Title: sfuA (Iron(III) ABC transporter, substrate-binding protein) in Rhizobium favelukesii

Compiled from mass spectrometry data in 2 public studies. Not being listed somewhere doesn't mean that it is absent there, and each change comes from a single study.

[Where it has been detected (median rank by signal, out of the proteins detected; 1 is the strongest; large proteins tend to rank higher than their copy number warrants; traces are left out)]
  cultured cells | #640 of 3300 (1 study)

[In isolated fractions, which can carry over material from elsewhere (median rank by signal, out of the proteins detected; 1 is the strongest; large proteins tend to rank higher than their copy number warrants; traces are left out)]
  cultured cells, culture medium | #42 of 1000 (1 study)
  cultured cells, cytosol | #88 of 1800 (1 study)